Gallus gallus ORC2 – Origin recognition complex subunit 2

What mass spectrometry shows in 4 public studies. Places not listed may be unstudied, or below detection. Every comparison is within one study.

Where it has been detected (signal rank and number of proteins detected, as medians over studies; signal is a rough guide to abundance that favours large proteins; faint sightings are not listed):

• bursa of Fabricius (Gallus gallus with Reticuloendotheliosis virus) | no. 2400 of 5600 (1 study)
• DT40 cells | no. 2500 of 5100 (2 studies, 2300 to 2800)
• chondrogenic micromass culture | no. 3100 of 5900 (1 study)

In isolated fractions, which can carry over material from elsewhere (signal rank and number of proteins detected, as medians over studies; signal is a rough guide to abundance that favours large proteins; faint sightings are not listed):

• DT40 cells, chromatin | no. 1400 of 5700 (1 study)

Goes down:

• day 6 vs day 1 of chondrogenic culture, in chondrogenic micromass cultures from chicken embryonic limb bud chondroprogenitor cells: 2.2-fold (n=3)